Zea mays Methylenetetrahydrofolate reductase (NADH) 1 (Q9SE94)

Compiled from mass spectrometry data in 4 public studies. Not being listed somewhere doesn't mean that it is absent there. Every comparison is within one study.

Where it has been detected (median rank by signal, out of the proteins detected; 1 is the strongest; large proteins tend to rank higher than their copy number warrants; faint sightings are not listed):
  root; #110 of 990 (3 studies, 97 to 190)
  leaf; #420 of 1400 (2 studies, 110 to 720)

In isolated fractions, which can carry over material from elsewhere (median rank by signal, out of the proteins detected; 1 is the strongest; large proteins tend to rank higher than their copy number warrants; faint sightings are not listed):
  root apoplast, apoplastic fluid; #120 of 1200 (1 study)